**Proteins in mouse bone marrow-derived macrophages polarized to M1 and M2 states (1 to 294 of 3528)**

Macrophages were grown from mouse bone marrow and polarized in culture toward either the inflammatory M1 state or the alternatively activated M2 state, then lysed whole and digested for mass spectrometry. Both states are combined here. The work behind these data asks how lysosomal cysteine proteases such as cathepsins affect the ability of macrophages to cross-present antigens to CD8+ T cells.

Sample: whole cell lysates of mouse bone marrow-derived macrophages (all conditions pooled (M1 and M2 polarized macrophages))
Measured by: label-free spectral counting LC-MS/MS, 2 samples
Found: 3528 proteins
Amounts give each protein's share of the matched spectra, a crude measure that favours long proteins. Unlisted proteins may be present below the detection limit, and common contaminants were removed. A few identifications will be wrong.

{"Symbol": "Actg1", "Abundance (%)": 1.4}
{"Symbol": "Ahnak", "Abundance (%)": 1.1}
{"Symbol": "Plec", "Abundance (%)": 0.76}
{"Symbol": "Vim", "Abundance (%)": 0.72}
{"Symbol": "Myh9", "Abundance (%)": 0.63}
{"Symbol": "Tln1", "Abundance (%)": 0.51}
{"Symbol": "Flna", "Abundance (%)": 0.51}
{"Symbol": "Gapdh", "Abundance (%)": 0.5}
{"Symbol": "Iqgap1", "Abundance (%)": 0.43}
{"Symbol": "Cltc", "Abundance (%)": 0.43}
{"Symbol": "Dync1h1", "Abundance (%)": 0.43}
{"Symbol": "Pkm", "Abundance (%)": 0.42}
{"Symbol": "Lcp1", "Abundance (%)": 0.41}
{"Symbol": "Hsp90ab1", "Abundance (%)": 0.36}
{"Symbol": "Eno1", "Abundance (%)": 0.36}
{"Symbol": "Hspa8", "Abundance (%)": 0.35}
{"Symbol": "Msn", "Abundance (%)": 0.34}
{"Symbol": "Eef1a1", "Abundance (%)": 0.34}
{"Symbol": "Aldoa", "Abundance (%)": 0.33}
{"Symbol": "Hspa5", "Abundance (%)": 0.32}
{"Symbol": "Lgals3", "Abundance (%)": 0.3}
{"Symbol": "Tubb2a", "Abundance (%)": 0.29}
{"Symbol": "Hsp90b1", "Abundance (%)": 0.28}
{"Symbol": "Prdx1", "Abundance (%)": 0.27}
{"Symbol": "Tuba1b", "Abundance (%)": 0.25}
{"Symbol": "Eef2", "Abundance (%)": 0.25}
{"Symbol": "Ctsb", "Abundance (%)": 0.25}
{"Symbol": "Anxa1", "Abundance (%)": 0.24}
{"Symbol": "Cndp2", "Abundance (%)": 0.24}
{"Symbol": "Hspd1", "Abundance (%)": 0.24}
{"Symbol": "Actn4", "Abundance (%)": 0.23}
{"Symbol": "Pgk1", "Abundance (%)": 0.23}
{"Symbol": "Pdia3", "Abundance (%)": 0.23}
{"Symbol": "Mrc1", "Abundance (%)": 0.23}
{"Symbol": "P4hb", "Abundance (%)": 0.23}
{"Symbol": "Atp5f1b", "Abundance (%)": 0.23}
{"Symbol": "Atp6v1a", "Abundance (%)": 0.22}
{"Symbol": "Vcp", "Abundance (%)": 0.22}
{"Symbol": "Psap", "Abundance (%)": 0.22}
{"Symbol": "Calr", "Abundance (%)": 0.21}
{"Symbol": "Lmna", "Abundance (%)": 0.21}
{"Symbol": "Tkt", "Abundance (%)": 0.21}
{"Symbol": "Ldha", "Abundance (%)": 0.2}
{"Symbol": "Anpep", "Abundance (%)": 0.2}
{"Symbol": "Fasn", "Abundance (%)": 0.2}
{"Symbol": "Ppia", "Abundance (%)": 0.2}
{"Symbol": "Rnf213", "Abundance (%)": 0.19}
{"Symbol": "Ctsd", "Abundance (%)": 0.18}
{"Symbol": "Cap1", "Abundance (%)": 0.18}
{"Symbol": "Uba1", "Abundance (%)": 0.18}
{"Symbol": "Rrbp1", "Abundance (%)": 0.17}
{"Symbol": "Anxa2", "Abundance (%)": 0.17}
{"Symbol": "Ckb", "Abundance (%)": 0.17}
{"Symbol": "Gsn", "Abundance (%)": 0.17}
{"Symbol": "Atp5f1a", "Abundance (%)": 0.17}
{"Symbol": "H2bc4", "Abundance (%)": 0.17}
{"Symbol": "Gdi2", "Abundance (%)": 0.17}
{"Symbol": "Esyt1", "Abundance (%)": 0.17}
{"Symbol": "Anxa6", "Abundance (%)": 0.17}
{"Symbol": "Anxa5", "Abundance (%)": 0.16}
{"Symbol": "Pfn1", "Abundance (%)": 0.16}
{"Symbol": "Wdr1", "Abundance (%)": 0.16}
{"Symbol": "Gpi", "Abundance (%)": 0.16}
{"Symbol": "Itgb2", "Abundance (%)": 0.16}
{"Symbol": "Tpm3-rs7", "Abundance (%)": 0.16}
{"Symbol": "Hk3", "Abundance (%)": 0.16}
{"Symbol": "H4c1", "Abundance (%)": 0.16}
{"Symbol": "Hspa9", "Abundance (%)": 0.16}
{"Symbol": "Lrp1", "Abundance (%)": 0.16}
{"Symbol": "Pdia4", "Abundance (%)": 0.15}
{"Symbol": "Pgam1", "Abundance (%)": 0.15}
{"Symbol": "Rnh1", "Abundance (%)": 0.15}
{"Symbol": "Sptan1", "Abundance (%)": 0.15}
{"Symbol": "Aldh2", "Abundance (%)": 0.15}
{"Symbol": "Eea1", "Abundance (%)": 0.15}
{"Symbol": "Eif4a1", "Abundance (%)": 0.15}
{"Symbol": "Ywhae", "Abundance (%)": 0.14}
{"Symbol": "Myof", "Abundance (%)": 0.14}
{"Symbol": "Dpysl2", "Abundance (%)": 0.14}
{"Symbol": "Gm49368", "Abundance (%)": 0.14}
{"Symbol": "Actr3", "Abundance (%)": 0.14}
{"Symbol": "Hsp90aa1", "Abundance (%)": 0.14}
{"Symbol": "Atp6v1b2", "Abundance (%)": 0.13}
{"Symbol": "Hyou1", "Abundance (%)": 0.13}
{"Symbol": "Nos2", "Abundance (%)": 0.13}
{"Symbol": "Pnp", "Abundance (%)": 0.13}
{"Symbol": "Anxa4", "Abundance (%)": 0.13}
{"Symbol": "Tagln2", "Abundance (%)": 0.13}
{"Symbol": "Hnrnpa3", "Abundance (%)": 0.13}
{"Symbol": "Actn1", "Abundance (%)": 0.13}
{"Symbol": "Cct2", "Abundance (%)": 0.13}
{"Symbol": "Por", "Abundance (%)": 0.13}
{"Symbol": "Lgals1", "Abundance (%)": 0.13}
{"Symbol": "Dock2", "Abundance (%)": 0.13}
{"Symbol": "Arpc2", "Abundance (%)": 0.13}
{"Symbol": "Uggt1", "Abundance (%)": 0.13}
{"Symbol": "Vwa5a", "Abundance (%)": 0.12}
{"Symbol": "Tcp1", "Abundance (%)": 0.12}
{"Symbol": "Capg", "Abundance (%)": 0.12}
{"Symbol": "Hspa4", "Abundance (%)": 0.12}
{"Symbol": "Vat1", "Abundance (%)": 0.12}
{"Symbol": "Snx5", "Abundance (%)": 0.12}
{"Symbol": "Pfkp", "Abundance (%)": 0.12}
{"Symbol": "Hnrnpa2b1", "Abundance (%)": 0.12}
{"Symbol": "Acly", "Abundance (%)": 0.12}
{"Symbol": "Snd1", "Abundance (%)": 0.12}
{"Symbol": "Cfl1", "Abundance (%)": 0.12}
{"Symbol": "Rtn4", "Abundance (%)": 0.12}
{"Symbol": "Copa", "Abundance (%)": 0.12}
{"Symbol": "Pgd", "Abundance (%)": 0.12}
{"Symbol": "Samhd1", "Abundance (%)": 0.12}
{"Symbol": "Cct8", "Abundance (%)": 0.12}
{"Symbol": "Hnrnpu", "Abundance (%)": 0.12}
{"Symbol": "Lmnb1", "Abundance (%)": 0.12}
{"Symbol": "Map4", "Abundance (%)": 0.12}
{"Symbol": "Slc25a5", "Abundance (%)": 0.12}
{"Symbol": "Eprs1", "Abundance (%)": 0.12}
{"Symbol": "Arg1", "Abundance (%)": 0.12}
{"Symbol": "G6pdx", "Abundance (%)": 0.12}
{"Symbol": "Capzb", "Abundance (%)": 0.12}
{"Symbol": "Serpinb6", "Abundance (%)": 0.12}
{"Symbol": "Glud1", "Abundance (%)": 0.12}
{"Symbol": "Canx", "Abundance (%)": 0.11}
{"Symbol": "Grn", "Abundance (%)": 0.11}
{"Symbol": "Akr1a1", "Abundance (%)": 0.11}
{"Symbol": "Eif3a", "Abundance (%)": 0.11}
{"Symbol": "Ywhaz", "Abundance (%)": 0.11}
{"Symbol": "Hcls1", "Abundance (%)": 0.11}
{"Symbol": "Rps12", "Abundance (%)": 0.11}
{"Symbol": "Fermt3", "Abundance (%)": 0.11}
{"Symbol": "Atp1a1", "Abundance (%)": 0.11}
{"Symbol": "Psmd2", "Abundance (%)": 0.11}
{"Symbol": "Ipo5", "Abundance (%)": 0.11}
{"Symbol": "Gnai2", "Abundance (%)": 0.11}
{"Symbol": "Mvp", "Abundance (%)": 0.11}
{"Symbol": "Idh1", "Abundance (%)": 0.11}
{"Symbol": "Cct3", "Abundance (%)": 0.11}
{"Symbol": "Ganab", "Abundance (%)": 0.11}
{"Symbol": "Actr2", "Abundance (%)": 0.11}
{"Symbol": "Dab2", "Abundance (%)": 0.11}
{"Symbol": "Ap2b1", "Abundance (%)": 0.1}
{"Symbol": "Hnrnpm", "Abundance (%)": 0.1}
{"Symbol": "Clic4", "Abundance (%)": 0.1}
{"Symbol": "Sptbn1", "Abundance (%)": 0.1}
{"Symbol": "Arhgdia", "Abundance (%)": 0.1}
{"Symbol": "Hnrnpk", "Abundance (%)": 0.1}
{"Symbol": "Vps35", "Abundance (%)": 0.1}
{"Symbol": "Blvrb", "Abundance (%)": 0.1}
{"Symbol": "Hk1", "Abundance (%)": 0.1}
{"Symbol": "Tpi1", "Abundance (%)": 0.1}
{"Symbol": "Prep", "Abundance (%)": 0.099}
{"Symbol": "Uap1l1", "Abundance (%)": 0.099}
{"Symbol": "Rpn1", "Abundance (%)": 0.099}
{"Symbol": "Aco2", "Abundance (%)": 0.099}
{"Symbol": "Ap2a2", "Abundance (%)": 0.098}
{"Symbol": "Prpf8", "Abundance (%)": 0.098}
{"Symbol": "Myo1e", "Abundance (%)": 0.097}
{"Symbol": "Cct5", "Abundance (%)": 0.097}
{"Symbol": "Kif5b", "Abundance (%)": 0.097}
{"Symbol": "Psmd1", "Abundance (%)": 0.097}
{"Symbol": "Tpm4", "Abundance (%)": 0.097}
{"Symbol": "Pdcd6ip", "Abundance (%)": 0.096}
{"Symbol": "Snx2", "Abundance (%)": 0.096}
{"Symbol": "Basp1", "Abundance (%)": 0.095}
{"Symbol": "Numa1", "Abundance (%)": 0.095}
{"Symbol": "Hadha", "Abundance (%)": 0.094}
{"Symbol": "Stip1", "Abundance (%)": 0.094}
{"Symbol": "Niban2", "Abundance (%)": 0.093}
{"Symbol": "Gusb", "Abundance (%)": 0.093}
{"Symbol": "Aars1", "Abundance (%)": 0.093}
{"Symbol": "Pabpc1", "Abundance (%)": 0.093}
{"Symbol": "Capn2", "Abundance (%)": 0.092}
{"Symbol": "Cat", "Abundance (%)": 0.092}
{"Symbol": "Fabp5", "Abundance (%)": 0.091}
{"Symbol": "Atic", "Abundance (%)": 0.091}
{"Symbol": "Ncl", "Abundance (%)": 0.091}
{"Symbol": "Ptpn6", "Abundance (%)": 0.091}
{"Symbol": "Efhd2", "Abundance (%)": 0.09}
{"Symbol": "Ptprc", "Abundance (%)": 0.09}
{"Symbol": "Diaph1", "Abundance (%)": 0.09}
{"Symbol": "Acta1", "Abundance (%)": 0.09}
{"Symbol": "Cct7", "Abundance (%)": 0.089}
{"Symbol": "Tgm2", "Abundance (%)": 0.089}
{"Symbol": "Ddx5", "Abundance (%)": 0.089}
{"Symbol": "Snrnp200", "Abundance (%)": 0.088}
{"Symbol": "Eif5a", "Abundance (%)": 0.088}
{"Symbol": "Rps3", "Abundance (%)": 0.088}
{"Symbol": "Ddx3x", "Abundance (%)": 0.088}
{"Symbol": "Mdh2", "Abundance (%)": 0.088}
{"Symbol": "Rpl4", "Abundance (%)": 0.087}
{"Symbol": "Ppp2r1a", "Abundance (%)": 0.087}
{"Symbol": "Dhx9", "Abundance (%)": 0.087}
{"Symbol": "Flnb", "Abundance (%)": 0.087}
{"Symbol": "Xdh", "Abundance (%)": 0.086}
{"Symbol": "Macf1", "Abundance (%)": 0.086}
{"Symbol": "Ubr4", "Abundance (%)": 0.086}
{"Symbol": "Cct4", "Abundance (%)": 0.085}
{"Symbol": "Khsrp", "Abundance (%)": 0.085}
{"Symbol": "Eef1g", "Abundance (%)": 0.085}
{"Symbol": "Arhgdib", "Abundance (%)": 0.085}
{"Symbol": "Nampt", "Abundance (%)": 0.085}
{"Symbol": "Usp5", "Abundance (%)": 0.084}
{"Symbol": "Pdia6", "Abundance (%)": 0.084}
{"Symbol": "Esd", "Abundance (%)": 0.084}
{"Symbol": "Rhoa", "Abundance (%)": 0.084}
{"Symbol": "Pcbp1", "Abundance (%)": 0.084}
{"Symbol": "Copb1", "Abundance (%)": 0.084}
{"Symbol": "Gart", "Abundance (%)": 0.083}
{"Symbol": "Hdlbp", "Abundance (%)": 0.083}
{"Symbol": "Arpc1b", "Abundance (%)": 0.083}
{"Symbol": "Glg1", "Abundance (%)": 0.083}
{"Symbol": "Gpnmb", "Abundance (%)": 0.082}
{"Symbol": "Acod1", "Abundance (%)": 0.082}
{"Symbol": "Sfpq", "Abundance (%)": 0.082}
{"Symbol": "Cct6a", "Abundance (%)": 0.082}
{"Symbol": "Dctn1", "Abundance (%)": 0.082}
{"Symbol": "Arhgap25", "Abundance (%)": 0.081}
{"Symbol": "Prkcd", "Abundance (%)": 0.081}
{"Symbol": "Immt", "Abundance (%)": 0.081}
{"Symbol": "Rack1", "Abundance (%)": 0.081}
{"Symbol": "Rap1b", "Abundance (%)": 0.08}
{"Symbol": "Coro1a", "Abundance (%)": 0.08}
{"Symbol": "Gbp2", "Abundance (%)": 0.08}
{"Symbol": "Vdac2", "Abundance (%)": 0.079}
{"Symbol": "Rps3a", "Abundance (%)": 0.079}
{"Symbol": "Capza2", "Abundance (%)": 0.079}
{"Symbol": "Sf3b1", "Abundance (%)": 0.079}
{"Symbol": "Rab14", "Abundance (%)": 0.078}
{"Symbol": "Anxa3", "Abundance (%)": 0.078}
{"Symbol": "Coro1c", "Abundance (%)": 0.078}
{"Symbol": "Eif4g1", "Abundance (%)": 0.078}
{"Symbol": "Rab7a", "Abundance (%)": 0.078}
{"Symbol": "Flii", "Abundance (%)": 0.078}
{"Symbol": "Tpp2", "Abundance (%)": 0.077}
{"Symbol": "Clic1", "Abundance (%)": 0.077}
{"Symbol": "Cast", "Abundance (%)": 0.077}
{"Symbol": "Copg1", "Abundance (%)": 0.077}
{"Symbol": "Ptbp1", "Abundance (%)": 0.077}
{"Symbol": "Rnpep", "Abundance (%)": 0.077}
{"Symbol": "Ifi204", "Abundance (%)": 0.077}
{"Symbol": "Ehd1", "Abundance (%)": 0.077}
{"Symbol": "Hmox1", "Abundance (%)": 0.077}
{"Symbol": "Rars1", "Abundance (%)": 0.076}
{"Symbol": "Vars1", "Abundance (%)": 0.076}
{"Symbol": "Ogdh", "Abundance (%)": 0.076}
{"Symbol": "Hnrnpa1", "Abundance (%)": 0.076}
{"Symbol": "Atp2a2", "Abundance (%)": 0.076}
{"Symbol": "Calm1", "Abundance (%)": 0.076}
{"Symbol": "Ckap4", "Abundance (%)": 0.075}
{"Symbol": "Pcna", "Abundance (%)": 0.075}
{"Symbol": "Man2b1", "Abundance (%)": 0.075}
{"Symbol": "Lars1", "Abundance (%)": 0.075}
{"Symbol": "Psmc3", "Abundance (%)": 0.075}
{"Symbol": "Dnm2", "Abundance (%)": 0.075}
{"Symbol": "Nes", "Abundance (%)": 0.074}
{"Symbol": "Qars1", "Abundance (%)": 0.074}
{"Symbol": "Rpl7a", "Abundance (%)": 0.074}
{"Symbol": "Pa2g4", "Abundance (%)": 0.074}
{"Symbol": "Myo1g", "Abundance (%)": 0.074}
{"Symbol": "Sf3b3", "Abundance (%)": 0.074}
{"Symbol": "Rab1a", "Abundance (%)": 0.073}
{"Symbol": "Iars1", "Abundance (%)": 0.073}
{"Symbol": "Rpsa", "Abundance (%)": 0.073}
{"Symbol": "Taldo1", "Abundance (%)": 0.072}
{"Symbol": "Hnrnpf", "Abundance (%)": 0.072}
{"Symbol": "Nucb1", "Abundance (%)": 0.072}
{"Symbol": "Ctsa", "Abundance (%)": 0.071}
{"Symbol": "Psmc2", "Abundance (%)": 0.071}
{"Symbol": "Psme2", "Abundance (%)": 0.071}
{"Symbol": "Ywhah", "Abundance (%)": 0.07}
{"Symbol": "Ehd4", "Abundance (%)": 0.07}
{"Symbol": "Npm1", "Abundance (%)": 0.07}
{"Symbol": "Epb41l2", "Abundance (%)": 0.07}
{"Symbol": "Copb2", "Abundance (%)": 0.07}
{"Symbol": "Txn", "Abundance (%)": 0.07}
{"Symbol": "Psmc1", "Abundance (%)": 0.069}
{"Symbol": "Hnrnpl", "Abundance (%)": 0.069}
{"Symbol": "Lrrfip1", "Abundance (%)": 0.069}
{"Symbol": "Sf3a1", "Abundance (%)": 0.069}
{"Symbol": "Cyfip1", "Abundance (%)": 0.069}
{"Symbol": "Siglec1", "Abundance (%)": 0.069}
{"Symbol": "Ranbp2", "Abundance (%)": 0.069}
{"Symbol": "Cstb", "Abundance (%)": 0.068}
{"Symbol": "Nceh1", "Abundance (%)": 0.068}
{"Symbol": "Shmt2", "Abundance (%)": 0.068}
{"Symbol": "Rpl3", "Abundance (%)": 0.068}
{"Symbol": "Myl6", "Abundance (%)": 0.068}
{"Symbol": "Myo1c", "Abundance (%)": 0.068}
{"Symbol": "Rpn2", "Abundance (%)": 0.068}
{"Symbol": "Trim28", "Abundance (%)": 0.068}
{"Symbol": "Kpnb1", "Abundance (%)": 0.068}
{"Symbol": "Plcg2", "Abundance (%)": 0.068}
{"Symbol": "Dennd4c", "Abundance (%)": 0.067}
{"Symbol": "Tufm", "Abundance (%)": 0.067}

Cytoskeletal and motility proteins lead the list, including cytoplasmic actin, vimentin, myosin-9, talin-1, filamin-A and the leukocyte actin-bundler plastin-2. Spectral counting tends to favour very large proteins, which helps explain the high placing of AHNAK and plectin. The lysosomal machinery central to this study is well represented: cathepsins B and D, prosaposin and the V-ATPase catalytic subunit rank high, alongside galectin-3 and the mannose receptor, a marker of M2-type macrophages.